# Protein content of cultured human testicular peritubular cells (1 to 395 of 3954)

Peritubular cells are the smooth-muscle-like myoid cells that wrap the seminiferous tubules of the testis. Their contractions help move immature sperm and tubular fluid, and they secrete extracellular matrix and signalling factors. Here the cells were isolated from adult human testis, grown in culture and left untreated.

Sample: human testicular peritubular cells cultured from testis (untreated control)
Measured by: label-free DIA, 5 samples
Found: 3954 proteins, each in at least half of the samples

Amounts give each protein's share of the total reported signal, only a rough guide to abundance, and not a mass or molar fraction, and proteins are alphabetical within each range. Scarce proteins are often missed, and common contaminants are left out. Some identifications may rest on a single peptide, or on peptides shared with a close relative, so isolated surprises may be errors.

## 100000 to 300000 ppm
ACTA2/ACTB/ACTG1/… (Actin, aortic smooth muscle).

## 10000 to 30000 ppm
H2AC18/H2AC4/H2AC11/… (Histone H2A type 2-A); H2AC4/H2AC11/H2AC7/… (Histone H2A type 1-B/E); LGALS1 (Galectin-1); S100A6 (Protein S100-A6); TUBA4A/TUBA1B/TUBA1C/… (Tubulin alpha-4A chain).

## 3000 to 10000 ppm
ANXA2/ANXA2P2 (Annexin A2); ANXA5 (Annexin A5); CALR (Calreticulin); CALU (Calumenin); CFL2/CFL1 (Cofilin-2); EEF1A1/EEF1A1P5 (Elongation factor 1-alpha 1); ENO1 (Alpha-enolase); GAPDH (Glyceraldehyde-3-phosphate dehydrogenase); H1-3/H1-4/H1-2 (Histone H1.3).
H2BC12L/H2BC14/H2BC18/… (Histone H2B type F-S); H3-3A/H3-7/H3C1/… (Histone H3.3); H4C1 (Histone H4); HNRNPA2B1 (Heterogeneous nuclear ribonucleoproteins A2/B1); HSP90AA1 (Heat shock protein HSP 90-alpha); HSP90B1 (Endoplasmin); HSPA5 (Endoplasmic reticulum chaperone BiP); HSPA7/HSPA6 (Putative heat shock 70 kDa protein 7); HSPA8/HSPA2 (Heat shock cognate 71 kDa protein).
HSPB1 (Heat shock protein beta-1); LDHA (L-lactate dehydrogenase A chain); LMNA (Prelamin-A/C); MYL6 (Myosin light polypeptide 6); P4HB (Protein disulfide-isomerase); PDIA3 (Protein disulfide-isomerase A3); PFN1 (Profilin-1); PKM (Pyruvate kinase PKM); PPIB (Peptidyl-prolyl cis-trans isomerase B).
PSAP (Prosaposin); SERPINH1 (Serpin H1); SH3BGRL3 (SH3 domain-binding glutamic acid-rich-like protein 3); TPI1 (Triosephosphate isomerase); TUBB/TUBB4A/TUBB4B (Tubulin beta chain); TXN (Thioredoxin); UBB/UBC/RPS27A/… (Polyubiquitin-B); UCHL1 (Ubiquitin carboxyl-terminal hydrolase isozyme L1); YWHAZ (14-3-3 protein zeta/delta).

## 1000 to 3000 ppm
ACTN4 (Alpha-actinin-4); AHNAK (Neuroblast differentiation-associated protein AHNAK); ALDOA/ALDOC (Fructose-bisphosphate aldolase A); ANPEP (Aminopeptidase N); ANXA1 (Annexin A1); ATP5F1A (ATP synthase F(1) complex subunit alpha, mitochondrial); ATP5F1B (ATP synthase F(1) complex subunit beta, mitochondrial); CALD1 (Caldesmon); CALM2/CALM3/CALM1 (Calmodulin-2); CAP2/CAP1 (Adenylyl cyclase-associated protein 2); CAV1 (Caveolin-1); CD59 (CD59 glycoprotein); CD63 (CD63 antigen); CKAP4 (Cytoskeleton-associated protein 4); CLIC1 (Chloride intracellular channel protein 1); CLTCL1/CLTC (Clathrin heavy chain 2); COL1A1 (Collagen alpha-1(I) chain); COL3A1 (Collagen alpha-1(III) chain); CTSB (Cathepsin B); CTSD (Cathepsin D); DPP4 (Dipeptidyl peptidase 4); DPYSL2 (Dihydropyrimidinase-related protein 2); EEF2 (Elongation factor 2); ERP29 (Endoplasmic reticulum resident protein 29); FKBP1A (Peptidyl-prolyl cis-trans isomerase FKBP1A); FLNA (Filamin-A).
FLNC (Filamin-C); GDI2 (Rab GDP dissociation inhibitor beta); GNB1/GNB2 (Guanine nucleotide-binding protein G(I)/G(S)/G(T) subunit beta-1); GNG12 (Guanine nucleotide-binding protein G(I)/G(S)/G(O) subunit gamma-12); GPNMB (Transmembrane glycoprotein NMB); GSTO1 (Glutathione S-transferase omega-1); GSTP1 (Glutathione S-transferase P); H1-5 (Histone H1.5); HNRNPA1L3/HNRNPA1 (Heterogeneous nuclear ribonucleoprotein A1-like 3); HNRNPC (Heterogeneous nuclear ribonucleoproteins C1/C2); HNRNPK (Heterogeneous nuclear ribonucleoprotein K); HSP90AB1 (Heat shock protein HSP 90-beta); HSPB6 (Heat shock protein beta-6); HSPE1 (10 kDa heat shock protein, mitochondrial); KRT18 (Keratin, type I cytoskeletal 18); LAMP1 (Lysosome-associated membrane glycoprotein 1); LASP1 (LIM and SH3 domain protein 1); LDHB (L-lactate dehydrogenase B chain); MARCKS (Myristoylated alanine-rich C-kinase substrate); MDH1 (Malate dehydrogenase, cytoplasmic); MDH2 (Malate dehydrogenase, mitochondrial); MIF (Macrophage migration inhibitory factor); MSN (Moesin); MYH9 (Myosin-9); MYL9/MYL12A/MYL12B (Myosin regulatory light polypeptide 9); NME1 (Nucleoside diphosphate kinase A).
NPC2 (NPC intracellular cholesterol transporter 2); NPM1 (Nucleophosmin); PARK7 (Parkinson disease protein 7); PCBP1 (Poly(rC)-binding protein 1); PDIA6 (Protein disulfide-isomerase A6); PEBP1 (Phosphatidylethanolamine-binding protein 1); PGAM1 (Phosphoglycerate mutase 1); PGK1 (Phosphoglycerate kinase 1); PLEC (Plectin); PPIA (Peptidyl-prolyl cis-trans isomerase A); PRDX1 (Peroxiredoxin-1); PRDX2 (Peroxiredoxin-2); PRDX5 (Peroxiredoxin-5, mitochondrial); PRDX6 (Peroxiredoxin-6); RAB10 (Ras-related protein Rab-10); RAB1A/RAB1B (Ras-related protein Rab-1A); RAN (GTP-binding nuclear protein Ran); RCN1 (Reticulocalbin-1); RCN3 (Reticulocalbin-3); RNH1 (Ribonuclease inhibitor); RPL13 (Large ribosomal subunit protein eL13); RPL14 (Large ribosomal subunit protein eL14); RPL15 (Large ribosomal subunit protein eL15); RPL19 (Large ribosomal subunit protein eL19); RPL22 (Large ribosomal subunit protein eL22); RPL27A (Large ribosomal subunit protein uL15).
RPL29 (Large ribosomal subunit protein eL29); RPL30 (Large ribosomal subunit protein eL30); RPL31 (Large ribosomal subunit protein eL31); RPL35 (Large ribosomal subunit protein uL29); RPL36 (Large ribosomal subunit protein eL36); RPL36A/RPL36AL (Large ribosomal subunit protein eL42); RPL8 (Large ribosomal subunit protein uL2); RPLP1 (Large ribosomal subunit protein P1); RPLP2 (Large ribosomal subunit protein P2); RPS14 (Small ribosomal subunit protein uS11); RPS25 (Small ribosomal subunit protein eS25); RPS26P11/RPS26 (Putative ribosomal protein eS26-like); RPS27/RPS27L (Small ribosomal subunit protein eS27); RPS3A (Small ribosomal subunit protein eS1); RPS6 (Small ribosomal subunit protein eS6); RPS7 (Small ribosomal subunit protein eS7); RPSA2/RPSA (Small ribosomal subunit protein uS2B); RTN4 (Reticulon-4); S100A11 (Protein S100-A11); SLC25A3 (Solute carrier family 25 member 3); SOD1 (Superoxide dismutase [Cu-Zn]); TAGLN (Transgelin); TAGLN2 (Transgelin-2); TKT (Transketolase); TPM4 (Tropomyosin alpha-4 chain); TUBB2A/TUBB2B/TUBB4B (Tubulin beta-2A chain).
TXNDC5 (Thioredoxin domain-containing protein 5); TXNRD1 (Thioredoxin reductase 1, cytoplasmic); UGDH (UDP-glucose 6-dehydrogenase); VAT1 (Synaptic vesicle membrane protein VAT-1 homolog); WDR1 (WD repeat-containing protein 1); YWHAB (14-3-3 protein beta/alpha); YWHAE (14-3-3 protein epsilon); YWHAG (14-3-3 protein gamma); YWHAQ (14-3-3 protein theta).

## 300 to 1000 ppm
ACTN1 (Alpha-actinin-1); ACTR3 (Actin-related protein 3); ADH5 (Alcohol dehydrogenase class-3); AKR1B1 (Aldo-keto reductase family 1 member B1); AKR1C3 (Aldo-keto reductase family 1 member C3); ANXA4 (Annexin A4); ANXA6 (Annexin A6); AP2B1 (AP-2 complex subunit beta); ARCN1 (Coatomer subunit delta).
ARF4 (ADP-ribosylation factor 4); ARHGDIA (Rho GDP-dissociation inhibitor 1); ARPC3 (Actin-related protein 2/3 complex subunit 3); ARPC4 (Actin-related protein 2/3 complex subunit 4); ARPC5 (Actin-related protein 2/3 complex subunit 5); ATIC (Bifunctional purine biosynthesis protein ATIC); ATP1A1 (Sodium/potassium-transporting ATPase subunit alpha-1); ATP5MG (ATP synthase F(0) complex subunit g, mitochondrial); ATP6V1A (V-type proton ATPase catalytic subunit A).
B2M (Beta-2-microglobulin); BANF1 (Barrier-to-autointegration factor); CAND1 (Cullin-associated NEDD8-dissociated protein 1); CANX (Calnexin); CAPNS1 (Calpain small subunit 1); CAPZA1 (F-actin-capping protein subunit alpha-1); CAPZB (F-actin-capping protein subunit beta); CAVIN1 (Caveolae-associated protein 1); CAVIN2 (Caveolae-associated protein 2).
CCT5 (T-complex protein 1 subunit epsilon); CCT8 (T-complex protein 1 subunit theta); CD151 (CD151 antigen); CD81 (CD81 antigen); CDC42 (Cell division control protein 42 homolog); CLIC4 (Chloride intracellular channel protein 4); CLTA (Clathrin light chain A); COL1A2 (Collagen alpha-2(I) chain); COL6A1 (Collagen alpha-1(VI) chain).
COL6A3 (Collagen alpha-3(VI) chain); COMT (Catechol O-methyltransferase); COX5B (Cytochrome c oxidase subunit 5B, mitochondrial); CSTB (Cystatin-B); CTSA (Lysosomal protective protein); CTTN (Src substrate cortactin); CUTA (Protein CutA); CYB5R3 (NADH-cytochrome b5 reductase 3); DAD1 (Dolichyl-diphosphooligosaccharide--protein glycosyltransferase subunit DAD1).
DDOST (Dolichyl-diphosphooligosaccharide--protein glycosyltransferase 48 kDa subunit); DDTL/DDT (D-dopachrome decarboxylase-like protein); DPYSL4/DPYSL3 (Dihydropyrimidinase-related protein 4); DSTN (Destrin); EEF1B2 (Elongation factor 1-beta); EEF1D (Elongation factor 1-delta); EEF1G (Elongation factor 1-gamma); EIF4A1/EIF4A2 (Eukaryotic initiation factor 4A-I); EIF5A/EIF5AL1 (Eukaryotic translation initiation factor 5A-1).
EMD (Emerin); ERH (Enhancer of rudimentary homolog); EWSR1 (RNA-binding protein EWS); FHL2 (Four and a half LIM domains protein 2); FKBP10 (Peptidyl-prolyl cis-trans isomerase FKBP10); FKBP9 (Peptidyl-prolyl cis-trans isomerase FKBP9); FN1 (Fibronectin); FSCN1 (Fascin); FTL (Ferritin light chain).
FUS (RNA-binding protein FUS); G6PD (Glucose-6-phosphate 1-dehydrogenase); GANAB (Neutral alpha-glucosidase AB); GARS1 (Glycine--tRNA ligase); GBA1 (Lysosomal acid glucosylceramidase); GBE1 (1,4-alpha-glucan-branching enzyme); GLUD1/GLUD2 (Glutamate dehydrogenase 1, mitochondrial); GNA13 (Guanine nucleotide-binding protein subunit alpha-13); GPI (Glucose-6-phosphate isomerase).
GRN (Progranulin); GSN (Gelsolin); H1-0 (Histone H1.0); H2BC20P/H2BC21/H2BC17/… (Putative histone H2B type 2-C); HADHB (Trifunctional enzyme subunit beta, mitochondrial); HEXB (Beta-hexosaminidase subunit beta); HLA-B/HLA-A (HLA class I histocompatibility antigen, B alpha chain); HMGA1 (High mobility group protein HMG-I/HMG-Y); HNRNPA3 (Heterogeneous nuclear ribonucleoprotein A3).
HNRNPD (Heterogeneous nuclear ribonucleoprotein D0); HNRNPDL (Heterogeneous nuclear ribonucleoprotein D-like); HNRNPL (Heterogeneous nuclear ribonucleoprotein L); HNRNPM (Heterogeneous nuclear ribonucleoprotein M); HNRNPU (Heterogeneous nuclear ribonucleoprotein U); HSPA1B/HSPA1A/HSPA1L (Heat shock 70 kDa protein 1B); HSPA9 (Stress-70 protein, mitochondrial); HSPD1 (60 kDa heat shock protein, mitochondrial); HYOU1 (Hypoxia up-regulated protein 1).
IQGAP1 (Ras GTPase-activating-like protein IQGAP1); ITGB1 (Integrin beta-1); KATNAL2 (Katanin p60 ATPase-containing subunit A-like 2); KPNB1 (Importin subunit beta-1); LAMP2 (Lysosome-associated membrane glycoprotein 2); LDHAL6B (L-lactate dehydrogenase A-like 6B); LGALS3 (Galectin-3); LMAN2 (Vesicular integral-membrane protein VIP36); LMNB1 (Lamin-B1).
LMNB2 (Lamin-B2); LRRC59 (Leucine-rich repeat-containing protein 59); MAP4 (Microtubule-associated protein 4); MMP14 (Matrix metalloproteinase-14); MROH8 (Protein MROH8); MVP (Major vault protein); MYDGF (Myeloid-derived growth factor); MYOF (Myoferlin); NAP1L1 (Nucleosome assembly protein 1-like 1).
NARS1 (Asparagine--tRNA ligase, cytoplasmic); NCL (Nucleolin); NME2P1/NME2 (Putative nucleoside diphosphate kinase); NNMT (Nicotinamide N-methyltransferase); NONO (Non-POU domain-containing octamer-binding protein); NQO1 (NAD(P)H dehydrogenase [quinone] 1); NSF (Vesicle-fusing ATPase); NUTF2 (Nuclear transport factor 2); P3H1 (Prolyl 3-hydroxylase 1).
P4HA1 (Prolyl 4-hydroxylase subunit alpha-1); PCBP2 (Poly(rC)-binding protein 2); PCYOX1 (Prenylcysteine oxidase 1); PDIA4 (Protein disulfide-isomerase A4); PEA15 (Astrocytic phosphoprotein PEA-15); PEPD (Xaa-Pro dipeptidase); PFN2 (Profilin-2); PGD (6-phosphogluconate dehydrogenase, decarboxylating); PGM1 (Phosphoglucomutase-1).
PGRMC1 (Membrane-associated progesterone receptor component 1); PGRMC2 (Membrane-associated progesterone receptor component 2); PHB1 (Prohibitin 1); PHB2 (Prohibitin-2); PHGDH (D-3-phosphoglycerate dehydrogenase); PLBD2 (Putative phospholipase B-like 2); PLIN3 (Perilipin-3); PLS3 (Plastin-3); PPP1CB (Serine/threonine-protein phosphatase PP1-beta catalytic subunit).
PRDX3 (Thioredoxin-dependent peroxide reductase, mitochondrial); PRDX4 (Peroxiredoxin-4); PRKCSH (Glucosidase 2 subunit beta); PTGES3 (Prostaglandin E synthase 3); PTGIS (Prostacyclin synthase); PTTG1IP (Pituitary tumor-transforming gene 1 protein-interacting protein); RAB11A/RAB11B (Ras-related protein Rab-11A); RAB33B (Ras-related protein Rab-33B); RAB3B/RAB3D/RAB3C (Ras-related protein Rab-3B).
RAB7A (Ras-related protein Rab-7a); RAC2/RAC3/RAC1 (Ras-related C3 botulinum toxin substrate 2); RACK1 (Small ribosomal subunit protein RACK1); RAD23B/RAD23A (UV excision repair protein RAD23 homolog B); RAP1A/RAP1B (Ras-related protein Rap-1A); RBMX (RNA-binding motif protein, X chromosome); RHOC/RHOB/RHOA (Rho-related GTP-binding protein RhoC); RPL10 (Large ribosomal subunit protein uL16); RPL10A (Large ribosomal subunit protein uL1).
RPL11 (Large ribosomal subunit protein uL5); RPL12 (Large ribosomal subunit protein uL11); RPL13AP3/RPL13A (Putative ribosomal protein uL13-like); RPL17 (Large ribosomal subunit protein uL22); RPL18 (Large ribosomal subunit protein eL18); RPL18A (Large ribosomal subunit protein eL20); RPL21 (Large ribosomal subunit protein eL21); RPL23 (Large ribosomal subunit protein uL14); RPL23A (Large ribosomal subunit protein uL23).
RPL26/RPL26L1 (Large ribosomal subunit protein uL24); RPL27 (Large ribosomal subunit protein eL27); RPL28 (Large ribosomal subunit protein eL28); RPL34 (Large ribosomal subunit protein eL34); RPL35A (Large ribosomal subunit protein eL33); RPL37A/RPL37AP8 (Large ribosomal subunit protein eL43); RPL3L/RPL3 (Ribosomal protein uL3-like); RPL4 (Large ribosomal subunit protein uL4); RPL5 (Large ribosomal subunit protein uL18).
RPL6 (Large ribosomal subunit protein eL6); RPL7 (Large ribosomal subunit protein uL30); RPL7A (Large ribosomal subunit protein eL8); RPLP0 (Large ribosomal subunit protein uL10); RPN1 (Dolichyl-diphosphooligosaccharide--protein glycosyltransferase subunit 1); RPN2 (Dolichyl-diphosphooligosaccharide--protein glycosyltransferase subunit 2); RPS11 (Small ribosomal subunit protein uS17); RPS12 (Small ribosomal subunit protein eS12); RPS13 (Small ribosomal subunit protein uS15).
RPS15A (Small ribosomal subunit protein uS8); RPS16 (Small ribosomal subunit protein uS9); RPS18 (Small ribosomal subunit protein uS13); RPS19 (Small ribosomal subunit protein eS19); RPS2 (Small ribosomal subunit protein uS5); RPS20 (Small ribosomal subunit protein uS10); RPS21 (Small ribosomal subunit protein eS21); RPS28 (Small ribosomal subunit protein eS28); RPS3 (Small ribosomal subunit protein uS3).
RPS8 (Small ribosomal subunit protein eS8); RPS9 (Small ribosomal subunit protein uS4); RRBP1 (Ribosome-binding protein 1); RSU1 (Ras suppressor protein 1); S100A10 (Protein S100-A10); S100A13 (Protein S100-A13); SCARB2 (Lysosome membrane protein 2); SCP2 (Sterol carrier protein 2); SEC22B (Vesicle-trafficking protein SEC22b).
SEC61A1 (Protein transport protein Sec61 subunit alpha isoform 1); SEC61B (Protein transport protein Sec61 subunit beta); SEPTIN11/SEPTIN6/SEPTIN8 (Septin-11); SEPTIN2 (Septin-2); SEPTIN7 (Septin-7); SEPTIN9 (Septin-9); SERPINE2 (Glia-derived nexin); SF1 (Splicing factor 1); SFPQ (Splicing factor, proline- and glutamine-rich).
SIPA1 (Signal-induced proliferation-associated protein 1); SLC25A5/SLC25A6/SLC25A4/… (ADP/ATP translocase 2); SND1 (Staphylococcal nuclease domain-containing protein 1); SOD2 (Superoxide dismutase [Mn], mitochondrial); SPARC (SPARC); SPTAN1 (Spectrin alpha chain, non-erythrocytic 1); SPTBN2/SPTBN1/SPTBN4/… (Spectrin beta chain, non-erythrocytic 2); SRSF2/SRSF8 (Serine/arginine-rich splicing factor 2); SSBP1 (Single-stranded DNA-binding protein, mitochondrial).
SSR1 (Translocon-associated protein subunit alpha); STOM (Stomatin); STOML3 (Stomatin-like protein 3); SUB1 (Activated RNA polymerase II transcriptional coactivator p15); SUMO4/SUMO2/SUMO3 (Small ubiquitin-related modifier 4); TALDO1 (Transaldolase); TCP1 (T-complex protein 1 subunit alpha); THBS1 (Thrombospondin-1); THY1 (Thy-1 membrane glycoprotein).
TLN1 (Talin-1); TMED9 (Transmembrane emp24 domain-containing protein 9); TSPAN3 (Tetraspanin-3); TUBB6/TUBB3 (Tubulin beta-6 chain); TUFM (Elongation factor Tu, mitochondrial); UBA1 (Ubiquitin-like modifier-activating enzyme 1); UBE2N (Ubiquitin-conjugating enzyme E2 N); VCL (Vinculin); VCP (Transitional endoplasmic reticulum ATPase).
VDAC1 (Non-selective voltage-gated ion channel VDAC1); VDAC2 (Non-selective voltage-gated ion channel VDAC2); XPNPEP1 (Xaa-Pro aminopeptidase 1); YBX3/YBX1/YBX2 (Y-box-binding protein 3); YWHAH (14-3-3 protein eta); ZYX (Zyxin).

Actin is the leading entry, but the group merges smooth-muscle ACTA2 with cytoplasmic beta- and gamma-actin, so it does not on its own show the contractile phenotype. Abundant ER folding and collagen-processing proteins (BiP, endoplasmin, protein disulfide-isomerases, calreticulin, serpin H1) and annexins fit a matrix-secreting mesenchymal cell. Heat shock 70 kDa protein 7 most likely reflects peptides shared with the inducible HSP70 family.